## Protein abundance in liver of Wistar-Kyoto (WKY) control rats (rows 1–415 of 2491)

Livers were taken from lean Wistar-Kyoto rats, which served as the healthy reference strain for a rat model of heart failure with preserved ejection fraction. Proteins were measured by label-free data-independent acquisition mass spectrometry.

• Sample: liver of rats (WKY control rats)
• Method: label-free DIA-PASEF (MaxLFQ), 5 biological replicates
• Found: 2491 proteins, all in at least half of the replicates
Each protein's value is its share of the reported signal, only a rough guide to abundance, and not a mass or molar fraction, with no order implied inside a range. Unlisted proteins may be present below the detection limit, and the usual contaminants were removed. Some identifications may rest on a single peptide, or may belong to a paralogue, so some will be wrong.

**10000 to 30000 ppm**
• Carbamoyl-phosphate synthase [ammonia], mitochondrial (Cps1)
• Fatty acid-binding protein, liver (Fabp1)
• Hemoglobin subunit alpha-1/2 (Hba1)
• Hemoglobin subunit beta-1 (Hbb)
• UDP-glucuronosyltransferase 2B37 (Ugt2b37)

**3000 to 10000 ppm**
• 3-ketoacyl-CoA thiolase A, peroxisomal (Acaa1a)
• 3-ketoacyl-CoA thiolase, mitochondrial (Acaa2)
• Long-chain-fatty-acid--CoA ligase 1 (Acsl1)
• Actin, cytoplasmic 1 (Actb)
• Alcohol dehydrogenase 1 (Adh1)
• Albumin (Alb)
• Aldehyde dehydrogenase, mitochondrial (Aldh2)
• Delta-1-pyrroline-5-carboxylate dehydrogenase, mitochondrial (Aldh4a1)
• Methylmalonate-semialdehyde/malonate-semialdehyde dehydrogenase [acylating], mitochondrial (Aldh6a1)
• Fructose-bisphosphate aldolase B (Aldob)
• Arginase-1 (Arg1)
• Argininosuccinate synthase (Ass1)
• ATP synthase F(1) complex subunit alpha, mitochondrial (Atp5f1a)
• ATP synthase F(1) complex catalytic subunit beta, mitochondrial (Atp5f1b)
• Bile acid-CoA:amino acid N-acyltransferase (Baat)
• Betaine--homocysteine S-methyltransferase 1 (Bhmt)
• Carbonic anhydrase 3 (Ca3)
• Calreticulin (Calr)
• Catalase (Cat)
• Carboxylesterase 1D (Ces1d)
• Liver carboxylesterase 1F (Ces1f)
• Catechol O-methyltransferase (Comt)
• Cystathionine gamma-lyase (Cth)
• Cytochrome b5 (Cyb5a)
• Acyl-CoA-binding protein (Dbi)
• D-dopachrome decarboxylase (Ddt)
• Dihydrolipoyl dehydrogenase, mitochondrial (Dld)
• Elongation factor 2 (Eef2)
• Peroxisomal bifunctional enzyme (Ehhadh)
• Alpha-enolase (Eno1)
• Fructose-1,6-bisphosphatase 1 (Fbp1)
• Glyceraldehyde-3-phosphate dehydrogenase (Gapdh)
• Glutamate dehydrogenase 1, mitochondrial (Glud1)
• Glutathione peroxidase 1 (Gpx1)
• Glutathione S-transferase alpha-3 (Gsta3)
• Glutathione S-transferase Mu 1 (Gstm1)
• Glutathione S-transferase Mu 2 (Gstm2)
• Histone H2A type 2-A (H2ac18)
• Hydroxyacyl-coenzyme A dehydrogenase, mitochondrial (Hadh)
• Hydroxymethylglutaryl-CoA synthase, mitochondrial (Hmgcs2)
• 60 kDa heat shock protein, mitochondrial (Hspd1)
• 10 kDa heat shock protein, mitochondrial (Hspe1)
• Kynurenine--oxoglutarate transaminase 3 (Kyat3)
• L-lactate dehydrogenase A chain (Ldha)
• Malate dehydrogenase, mitochondrial (Mdh2)
• Microsomal glutathione S-transferase 1 (Mgst1)
• Macrophage migration inhibitory factor (Mif)
• Protein disulfide-isomerase (P4hb)
• Protein disulfide-isomerase A3 (Pdia3)
• Membrane-associated progesterone receptor component 1 (Pgrmc1)
• Peptidyl-prolyl cis-trans isomerase A (Ppia)
• Histone H2B type 1 (Q00715)
• Regucalcin (Rgn)
• 2-iminobutanoate/2-iminopropanoate deaminase (Rida)
• Ubiquitin-ribosomal protein eS31 fusion protein (Rps27a)
• ADP/ATP translocase 2 (Slc25a5)
• Superoxide dismutase [Cu-Zn] (Sod1)
• Sulfotransferase 1E1 (Sult1e1)
• Thiosulfate sulfurtransferase (Tst)
• 14-3-3 protein epsilon (Ywhae)

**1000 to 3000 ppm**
• Alpha-1-inhibitor 3 (A1i3)
• Alpha-1-macroglobulin (A1m)
• 4-aminobutyrate aminotransferase, mitochondrial (Abat)
• Long-chain specific acyl-CoA dehydrogenase, mitochondrial (Acadl)
• Medium-chain specific acyl-CoA dehydrogenase, mitochondrial (Acadm)
• Acetyl-CoA acetyltransferase, mitochondrial (Acat1)
• Peroxisomal acyl-coenzyme A oxidase 2 (Acox2)
• Acyl-CoA synthetase short-chain family member 3, mitochondrial (Acss3)
• Actin, cytoplasmic 2 (Actg1)
• Alpha-actinin-4 (Actn4)
• Adenosylhomocysteinase (Ahcy)
• Adenylate kinase 2, mitochondrial (Ak2)
• Adenylate kinase 4, mitochondrial (Ak4)
• Aldo-keto reductase family 1 member A1 (Akr1a1)
• Aldo-keto reductase family 1 member C15 (Akr1c15)
• 3-alpha-hydroxysteroid dehydrogenase (Akr1c9)
• Aldo-keto reductase family 1 member D1 (Akr1d1)
• Delta-aminolevulinic acid dehydratase (Alad)
• Cytosolic 10-formyltetrahydrofolate dehydrogenase (Aldh1l1)
• Aldehyde dehydrogenase family 3 member A2 (Aldh3a2)
• Alpha-aminoadipic semialdehyde dehydrogenase (Aldh7a1)
• 4-trimethylaminobutyraldehyde dehydrogenase (Aldh9a1)
• Annexin A6 (Anxa6)
• Adenine phosphoribosyltransferase (Aprt)
• Argininosuccinate lyase (Asl)
• ATP synthase F(0) complex subunit e, mitochondrial (Atp5me)
• ATP synthase F(0) complex subunit g, mitochondrial (Atp5mg)
• ATP synthase peripheral stalk subunit b, mitochondrial (Atp5pb)
• ATP synthase peripheral stalk subunit d, mitochondrial (Atp5pd)
• ATP synthase peripheral stalk subunit F6, mitochondrial (Atp5pf)
• ATP synthase peripheral stalk subunit OSCP, mitochondrial (Atp5po)
• D-beta-hydroxybutyrate dehydrogenase, mitochondrial (Bdh1)
• Complement component 1 Q subcomponent-binding protein, mitochondrial (C1qbp)
• Calmodulin-1 (Calm1)
• Choline dehydrogenase, mitochondrial (Chdh)
• CDGSH iron-sulfur domain-containing protein 1 (Cisd1)
• Clathrin heavy chain 1 (Cltc)
• UMP-CMP kinase (Cmpk1)
• Cytochrome c oxidase subunit 4 isoform 1, mitochondrial (Cox4i1)
• Cysteine sulfinic acid decarboxylase (Csad)
• Cytochrome c, somatic (Cycs)
• Cytochrome P450 2C11 (Cyp2c11)
• Cytochrome P450 2C6 (Cyp2c6)
• Cytochrome P450 2C70 (Cyp2c70)
• Cytochrome P450 2D1 (Cyp2d1)
• Cytochrome P450 2D26 (Cyp2d26)
• 2,4-dienoyl-CoA reductase [(3E)-enoyl-CoA-producing], mitochondrial (Decr1)
• 2-oxoadipate dehydrogenase complex component E1 (Dhtkd1)
• Dimethylglycine dehydrogenase, mitochondrial (Dmgdh)
• Enoyl-CoA hydratase domain-containing protein 3, mitochondrial (Echdc3)
• Enoyl-CoA hydratase, mitochondrial (Echs1)
• Enoyl-CoA delta isomerase 1, mitochondrial (Eci1)
• Elongation factor 1-alpha 1 (Eef1a1)
• Eukaryotic translation initiation factor 5A-1 (Eif5a)
• Epoxide hydrolase 1 (Ephx1)
• Electron transfer flavoprotein subunit alpha, mitochondrial (Etfa)
• Electron transfer flavoprotein subunit beta (Etfb)
• Fumarylacetoacetase (Fah)
• Fatty acid synthase (Fasn)
• Formimidoyltransferase-cyclodeaminase (Ftcd)
• Glycine cleavage system H protein, mitochondrial (Gcsh)
• Glycine N-acyltransferase (Glyat)
• Glycine N-methyltransferase (Gnmt)
• Aspartate aminotransferase, mitochondrial (Got2)
• Glycerol-3-phosphate dehydrogenase [NAD(+)], cytoplasmic (Gpd1)
• Glutathione S-transferase alpha-1 (Gsta1)
• Glutathione S-transferase omega-1 (Gsto1)
• Glutathione S-transferase theta-2 (Gstt2)
• Maleylacetoacetate isomerase (Gstz1)
• Histone H1.4 (H1-4)
• Histone H4 (H4c2)
• Trifunctional enzyme subunit alpha, mitochondrial (Hadha)
• Trifunctional enzyme subunit beta, mitochondrial (Hadhb)
• Adenosine 5'-monophosphoramidase HINT1 (Hint1)
• 4-hydroxyphenylpyruvate dioxygenase (Hpd)
• 11-beta-hydroxysteroid dehydrogenase 1 (Hsd11b1)
• 3-hydroxyacyl-CoA dehydrogenase type-2 (Hsd17b10)
• Estradiol 17-beta-dehydrogenase 2 (Hsd17b2)
• Peroxisomal multifunctional enzyme type 2 (Hsd17b4)
• NADPH-dependent 3-keto-steroid reductase Hsd3b5 (Hsd3b5)
• Heat shock protein HSP 90-beta (Hsp90ab1)
• Endoplasmin (Hsp90b1)
• Endoplasmic reticulum chaperone BiP (Hspa5)
• Heat shock cognate 71 kDa protein (Hspa8)
• Stress-70 protein, mitochondrial (Hspa9)
• Ig gamma-2A chain C region (Igg-2a)
• Ketohexokinase (Khk)
• Keratin, type I cytoskeletal 18 (Krt18)
• Keratin, type II cytoskeletal 8 (Krt8)
• Cytosol aminopeptidase (Lap3)
• Leucine-rich repeat-containing protein 59 (Lrrc59)
• Amine oxidase [flavin-containing] A (Maoa)
• S-adenosylmethionine synthase isoform type-1 (Mat1a)
• Malate dehydrogenase, cytoplasmic (Mdh1)
• 3-mercaptopyruvate sulfurtransferase (Mpst)
• Protein LYRIC (Mtdh)
• Myosin light polypeptide 6 (Myl6)
• Protein NDRG2 (Ndrg2)
• Omega-amidase NIT2 (Nit2)
• Ornithine transcarbamylase, mitochondrial (Otc)
• Major urinary protein (P02761)
• Hemoglobin subunit beta-2 (P11517)
• Phenylalanine-4-hydroxylase (Pah)
• Pyruvate carboxylase, mitochondrial (Pc)
• Phosphoenolpyruvate carboxykinase, cytosolic [GTP] (Pck1)
• Phosphatidylethanolamine-binding protein 1 (Pebp1)
• Profilin-1 (Pfn1)
• Phosphoglycerate mutase 1 (Pgam1)
• Purine nucleoside phosphorylase (Pnp)
• Serum paraoxonase/lactonase 3 (Pon3)
• Peroxiredoxin-1 (Prdx1)
• Peroxiredoxin-5, mitochondrial (Prdx5)
• Peroxiredoxin-6 (Prdx6)
• Proteasome activator complex subunit 1 (Psme1)
• Parathymosin (Ptms)
• Retinol dehydrogenase 7 (Rdh7)
• Large ribosomal subunit protein uL22 (Rpl17)
• Large ribosomal subunit protein eL31 (Rpl31)
• Large ribosomal subunit protein P1 (Rplp1)
• Large ribosomal subunit protein P2 (Rplp2)
• Small ribosomal subunit protein eS10 (Rps10)
• Small ribosomal subunit protein eS12 (Rps12)
• Small ribosomal subunit protein uS15 (Rps13)
• Small ribosomal subunit protein uS19 (Rps15)
• Small ribosomal subunit protein uS9 (Rps16)
• Small ribosomal subunit protein uS13 (Rps18)
• Small ribosomal subunit protein uS12 (Rps23)
• Small ribosomal subunit protein eS28 (Rps28)
• Small ribosomal subunit protein eS7 (Rps7)
• Small ribosomal subunit protein uS4 (Rps9)
• Sterol carrier protein 2 (Scp2)
• Succinate dehydrogenase [ubiquinone] flavoprotein subunit, mitochondrial (Sdha)
• Succinate dehydrogenase [ubiquinone] iron-sulfur subunit, mitochondrial (Sdhb)
• Methanethiol oxidase (Selenbp1)
• Serine protease inhibitor A3K (Serpina3k)
• Superoxide dismutase [Mn], mitochondrial (Sod2)
• Sorbitol dehydrogenase (Sord)
• Succinate--CoA ligase [ADP/GDP-forming] subunit alpha, mitochondrial (Suclg1)
• Sulfotransferase 1A1 (Sult1a1)
• Sulfotransferase 1C1 (Sult1c1)
• Sulfotransferase 2A6 (Sult2a6)
• Tryptophan 2,3-dioxygenase (Tdo2)
• Serotransferrin (Tf)
• Triokinase/FMN cyclase (Tkfc)
• Thymosin beta-4 (Tmsb4x)
• Thiol S-methyltransferase TMT1B (Tmt1b)
• Triosephosphate isomerase (Tpi1)
• Tropomyosin alpha-3 chain (Tpm3)
• Tubulin alpha-1C chain (Tuba1c)
• Tubulin beta-4B chain (Tubb4b)
• Elongation factor Tu, mitochondrial (Tufm)
• Thioredoxin (Txn)
• UDP-glucuronosyltransferase 1A1 (Ugt1a1)
• UDP-glucuronosyltransferase 2B2 (Ugt2b)
• UDP-glucuronosyltransferase 2B15 (Ugt2b15)
• Beta-ureidopropionase (Upb1)
• Cytochrome b-c1 complex subunit 6, mitochondrial (Uqcrh)
• Non-selective voltage-gated ion channel VDAC1 (Vdac1)

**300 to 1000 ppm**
• Putative protein-lysine deacylase ABHD14B (Abhd14b)
• Short-chain specific acyl-CoA dehydrogenase, mitochondrial (Acads)
• ATP-citrate synthase (Acly)
• Cytoplasmic aconitate hydratase (Aco1)
• Aconitate hydratase, mitochondrial (Aco2)
• Peroxisomal acyl-coenzyme A oxidase 1 (Acox1)
• Peroxisomal acyl-coenzyme A oxidase 3 (Acox3)
• Acyl-coenzyme A synthetase ACSM5, mitochondrial (Acsm5)
• Aflatoxin B1 aldehyde reductase member 2 (Akr7a2)
• Aldo-keto reductase family 7 member A3 (Akr7a3)
• Aldehyde dehydrogenase 1A1 (Aldh1a1)
• Alpha-methylacyl-CoA racemase (Amacr)
• Acidic leucine-rich nuclear phosphoprotein 32 family member A (Anp32a)
• Aldehyde oxidase 1 (Aox1)
• Aldehyde oxidase 3 (Aox3)
• Apolipoprotein A-I (Apoa1)
• Apolipoprotein A-II (Apoa2)
• Apolipoprotein E (Apoe)
• ADP-ribosylation factor 1 (Arf1)
• Aspartate dehydrogenase domain-containing protein (Aspdh)
• 60 kDa lysophospholipase (Aspg)
• Copper transport protein ATOX1 (Atox1)
• Sodium/potassium-transporting ATPase subunit beta-1 (Atp1b1)
• ATP synthase F(1) complex subunit gamma, mitochondrial (Atp5f1c)
• ATP synthase F(1) complex subunit delta, mitochondrial (Atp5f1d)
• ATP synthase F(0) complex subunit f, mitochondrial (Atp5mf)
• Basigin (Bsg)
• Carbonic anhydrase 2 (Ca2)
• Non-muscle caldesmon (Cald1)
• Calnexin (Canx)
• Calcium-regulated heat stable protein 1 (Carhsp1)
• T-complex protein 1 subunit delta (Cct4)
• Carboxylesterase 1E (Ces1e)
• Pyrethroid hydrolase Ces2a (Ces2a)
• Cytochrome c oxidase subunit 5A, mitochondrial (Cox5a)
• Cytochrome c oxidase subunit 5B, mitochondrial (Cox5b)
• Carnitine O-palmitoyltransferase 2, mitochondrial (Cpt2)
• Cysteine-rich protein 2 (Crip2)
• Ketimine reductase mu-crystallin (Crym)
• Citrate synthase, mitochondrial (Cs)
• NADH-cytochrome b5 reductase 3 (Cyb5r3)
• Cytochrome P450 2A1 (Cyp2a1)
• Cytochrome P450 2C23 (Cyp2c23)
• Cytochrome P450 2C7 (Cyp2c7)
• Cytochrome P450 2D10 (Cyp2d10)
• Cytochrome P450 2E1 (Cyp2e1)
• L-xylulose reductase (Dcxr)
• N(G),N(G)-dimethylarginine dimethylaminohydrolase 1 (Ddah1)
• Dolichyl-diphosphooligosaccharide--protein glycosyltransferase 48 kDa subunit (Ddost)
• Dihydrolipoyllysine-residue succinyltransferase component of 2-oxoglutarate dehydrogenase complex, mitochondrial (Dlst)
• Dihydropyrimidinase (Dpys)
• Enoyl-CoA delta isomerase 2 (Eci2)
• Eukaryotic initiation factor 4A-II (Eif4a2)
• Endoplasmic reticulum resident protein 29 (Erp29)
• S-formylglutathione hydrolase (Esd)
• Electron transfer flavoprotein-ubiquinone oxidoreductase, mitochondrial (Etfdh)
• Oxaloacetate tautomerase FAHD1, mitochondrial (Fahd1)
• Low affinity immunoglobulin gamma Fc region receptor II (Fcgr2)
• Farnesyl pyrophosphate synthase (Fdps)
• Fibrinogen alpha chain (Fga)
• Fumarate hydratase, mitochondrial (Fh)
• Flavin-containing monooxygenase 5 (Fmo5)
• Fibronectin (Fn1)
• Ferritin heavy chain (Fth1)
• Ferritin light chain 1 (Ftl1)
• Guanidinoacetate N-methyltransferase (Gamt)
• Rab GDP dissociation inhibitor beta (Gdi2)
• Glycerol kinase (Gk)
• Lactoylglutathione lyase (Glo1)
• Glutamine synthetase (Glul)
• Glycerate kinase (Glyctk)
• Aspartate aminotransferase, cytoplasmic (Got1)
• Glucose-6-phosphate isomerase (Gpi)
• Alanine aminotransferase 1 (Gpt)
• Glutathione S-transferase alpha-2 (Gsta2)
• Glutathione S-transferase kappa 1 (Gstk1)
• L-gulonolactone oxidase (Gulo)
• Histone H2A.Z (H2az1)
• Histone H3.3 (H3-3b)
• 3-hydroxyanthranilate 3,4-dioxygenase (Haao)
• 2-hydroxyacyl-CoA lyase 1 (Hacl1)
• Histidine ammonia-lyase (Hal)
• 2-Hydroxyacid oxidase 1 (Hao1)
• Vigilin (Hdlbp)
• 3-hydroxyisobutyrate dehydrogenase, mitochondrial (Hibadh)
• High mobility group protein B1 (Hmgb1)
• Hydroxymethylglutaryl-CoA lyase, mitochondrial (Hmgcl)
• 17-beta-hydroxysteroid dehydrogenase 13 (Hsd17b13)
• Heat shock protein HSP 90-alpha (Hsp90aa1)
• Hypoxia up-regulated protein 1 (Hyou1)
• Isoamyl acetate-hydrolyzing esterase 1 homolog (Iah1)
• Isocitrate dehydrogenase [NADP] cytoplasmic (Idh1)
• Isocitrate dehydrogenase [NADP], mitochondrial (Idh2)
• Isovaleryl-CoA dehydrogenase, mitochondrial (Ivd)
• Kynurenine 3-monooxygenase (Kmo)
• Kynurenine--oxoglutarate transaminase 1 (Kyat1)
• Kynureninase (Kynu)
• Amine oxidase [flavin-containing] B (Maob)
• Multiple coagulation factor deficiency protein 2 homolog (Mcfd2)
• Moesin (Msn)
• Cytochrome c oxidase subunit 2 (Mt-co2)
• Mitochondrial amidoxime reducing component 2 (Mtarc2)
• C-1-tetrahydrofolate synthase, cytoplasmic (Mthfd1)
• Microsomal triglyceride transfer protein large subunit (Mttp)
• Myosin-11 (Myh11)
• Myosin-9 (Myh9)
• NAD kinase 2, mitochondrial (Nadk2)
• NADH-ubiquinone oxidoreductase 75 kDa subunit, mitochondrial (Ndufs1)
• NADH dehydrogenase [ubiquinone] flavoprotein 2, mitochondrial (Ndufv2)
• Deaminated glutathione amidase (Nit1)
• Nucleoside diphosphate kinase B (Nme2)
• Sterol-4-alpha-carboxylate 3-dehydrogenase, decarboxylating (Nsdhl)
• Nucleobindin-2 (Nucb2)
• 2-oxoglutarate dehydrogenase complex component E1 (Ogdh)
• Ig kappa chain C region, B allele (P01835)
• ES1 protein homolog, mitochondrial (P56571)
• Polyadenylate-binding protein 1 (Pabpc1)
• Parkinson disease protein 7 homolog (Park7)
• Pterin-4-alpha-carbinolamine dehydratase (Pcbd1)
• Ethanolamine-phosphate cytidylyltransferase (Pcyt2)
• Protein disulfide-isomerase A4 (Pdia4)
• Protein disulfide-isomerase A6 (Pdia6)
• PDZ and LIM domain protein 1 (Pdlim1)
• Peroxisomal trans-2-enoyl-CoA reductase (Pecr)
• Phosphoglycerate kinase 1 (Pgk1)
• Phosphoglucomutase-1 (Pgm1)
• Prohibitin 1 (Phb1)
• Phytanoyl-CoA dioxygenase, peroxisomal (Phyh)
• Pyruvate kinase PKLR (Pklr)
• Plastin-3 (Pls3)
• Serum paraoxonase/arylesterase 1 (Pon1)
• Peptidyl-prolyl cis-trans isomerase B (Ppib)
• Peptidyl-prolyl cis-trans isomerase F, mitochondrial (Ppif)
• Peroxiredoxin-2 (Prdx2)
• Thioredoxin-dependent peroxide reductase, mitochondrial (Prdx3)
• Glycogen phosphorylase, liver form (Pygl)
• Ester hydrolase C11orf54 homolog (Q5U2Q3)
• Liver carboxylesterase B-1 (Q63010)
• Dihydropteridine reductase (Qdpr)
• Ras-related protein Rab-1A (Rab1A)
• GTP-binding nuclear protein Ran (Ran)
• Retinol-binding protein 1 (Rbp1)
• All-trans-retinol 13,14-reductase (Retsat)
• Large ribosomal subunit protein uL16 (Rpl10)
• Large ribosomal subunit protein eL13 (Rpl13)
• Large ribosomal subunit protein eL14 (Rpl14)
• Large ribosomal subunit protein eL21 (Rpl21)
• Large ribosomal subunit protein uL14 (Rpl23)
• Large ribosomal subunit protein uL23 (Rpl23a)
• Large ribosomal subunit protein eL29 (Rpl29)
• Large ribosomal subunit protein uL4 (Rpl4)
• Large ribosomal subunit protein uL30 (Rpl7)
• Large ribosomal subunit protein eL8 (Rpl7a)
• Dolichyl-diphosphooligosaccharide--protein glycosyltransferase subunit 1 (Rpn1)
• Dolichyl-diphosphooligosaccharide--protein glycosyltransferase subunit 2 (Rpn2)
• Small ribosomal subunit protein uS11 (Rps14)
• Small ribosomal subunit protein eS19 (Rps19)
• Small ribosomal subunit protein uS5 (Rps2)
• Small ribosomal subunit protein eS25 (Rps25)
• Small ribosomal subunit protein uS3 (Rps3)
• Small ribosomal subunit protein eS1 (Rps3a)
• Small ribosomal subunit protein uS7 (Rps5)
• Small ribosomal subunit protein eS6 (Rps6)
• Small ribosomal subunit protein eS8 (Rps8)
• Small COPII coat GTPase SAR1B (Sar1b)
• Sarcosine dehydrogenase, mitochondrial (Sardh)
• SEC14-like protein 2 (Sec14l2)
• Serine protease inhibitor A3L (Serpina3l)
• Long-chain fatty acid transport protein 2 (Slc27a2)
• Long-chain fatty acid transport protein 5 (Slc27a5)
• Staphylococcal nuclease domain-containing protein 1 (Snd1)
• Sorting nexin-3 (Snx3)
• Translocon-associated protein subunit delta (Ssr4)
• Stress-induced-phosphoprotein 1 (Stip1)
• Sulfotransferase 1B1 (Sult1b1)
• Sulfite oxidase, mitochondrial (Suox)
• Transaldolase (Taldo1)
• Very-long-chain enoyl-CoA reductase (Tecr)
• Mitochondrial import inner membrane translocase subunit Tim13 (Timm13)
• Transketolase (Tkt)
• Transthyretin (Ttr)
• Tubulin alpha-4A chain (Tuba4a)
• Tubulin beta-2A chain (Tubb2a)
• UDP-glucuronosyltransferase 2B1 (Ugt2b1)
• UDP-glucuronosyltransferase 2B17 (Ugt2b17)
• Uricase (Uox)
• Cytochrome b-c1 complex subunit 8 (Uqcrq)
• Vesicle-associated membrane protein-associated protein A (Vapa)
• Transitional endoplasmic reticulum ATPase (Vcp)
• Xanthine dehydrogenase/oxidase (Xdh)
• Y-box-binding protein 1 (Ybx1)
• 14-3-3 protein zeta/delta (Ywhaz)

The most abundant proteins are classic hepatocyte proteins: fatty acid-binding protein 1, the urea-cycle enzymes carbamoyl-phosphate synthase, arginase-1 and argininosuccinate synthase, and many enzymes of detoxification and fatty acid oxidation. Haemoglobin chains rank near the top because liver tissue holds a lot of blood.